**PE P-24:1_18:1**

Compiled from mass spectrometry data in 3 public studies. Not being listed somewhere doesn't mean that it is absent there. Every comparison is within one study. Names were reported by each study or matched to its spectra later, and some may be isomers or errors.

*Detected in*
HEK293 cells (Homo sapiens); 1 study
subcutaneous adipose tissue (Homo sapiens); 1 study
visceral adipose tissue (Homo sapiens); 1 study
HCT116 spheroids (Homo sapiens); 1 study
HT-29 spheroids (Homo sapiens); 1 study
brain (Mus musculus); 1 study